## Arabidopsis thaliana LPR2 – Multicopper oxidase LPR2

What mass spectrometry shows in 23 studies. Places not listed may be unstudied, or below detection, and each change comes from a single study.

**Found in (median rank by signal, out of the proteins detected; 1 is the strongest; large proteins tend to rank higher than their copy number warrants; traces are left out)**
cell suspension culture | no. 2000 of 4800 (1 study)
cultured cells | no. 1800 of 3500 (1 study)
whole plant | no. 2500 of 5600 (4 studies, 1400 to 4300)
shoot | no. 2600 of 6100 (2 studies, 2400 to 2800)
seed | no. 3000 of 7800 (1 study)
leaf epidermis (Arabidopsis thaliana with Fusarium graminearum) | no. 2100 of 3600 (1 study)
root | no. 3000 of 7600 (3 studies, 2300 to 5300)
leaf epidermis | no. 2300 of 3700 (1 study)
seedling | no. 3800 of 6400 (2 studies, 3300 to 4400)

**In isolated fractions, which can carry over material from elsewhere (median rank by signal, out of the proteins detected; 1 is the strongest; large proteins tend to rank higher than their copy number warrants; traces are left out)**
rosette, apoplast | no. 110 of 820 (1 study)
leaf nuclei, nuclear extract | no. 410 of 1600 (1 study)
leaf, cell wall | no. 600 of 2300 (1 study)
seed, monosomes | no. 1500 of 6300 (1 study)

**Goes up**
pNHP1 line vs wild type — leaves of 28-day-old Arabidopsis thaliana plants — 1.5x (n=3)
var1-1 mutant vs wild type, under cold stress at 12 °C — whole Arabidopsis thaliana plants — 3.4x (n=3)
light-grown vs dark-grown — Arabidopsis thaliana cell suspension cultures — 1.8x (n=4)

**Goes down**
imbibed (48 h) vs after-ripened seeds, monosomal fraction — seeds of Arabidopsis thaliana accession Cvi-0 — 3.1x (n=3)
nitrogen starvation vs control with nitrogen — Arabidopsis thaliana Col-0 plants — 1.8x (n=4)
nitrogen starvation vs control with nitrogen, in atg7 knockout — Arabidopsis thaliana plants — 2x (n=4)
nitrogen starvation vs control with nitrogen, in atg8 nine-gene mutant — Arabidopsis thaliana plants — 2.4x (n=4)

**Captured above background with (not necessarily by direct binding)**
AtGRP7 RNA bait pull-down vs empty beads — AtGRP7 RNA-bait pull-downs from nuclear protein extract of Arabidopsis thaliana seedlings vs empty-bead pull-downs from nuclear protein extract of Arabidopsis thaliana seedlings — 8.4x (n=4)
AHA-labelled click enrichment vs no-AHA control — click-enriched newly synthesized proteins from Arabidopsis thaliana seedlings — 2.4x (n=4)
pri-miR159a stem-loop RNA pull-down vs empty beads — streptavidin bead pull-downs of nucleoplasmic extracts from aerial parts of 14-day-old Arabidopsis thaliana Col-0 plants — 5.8x (n=4)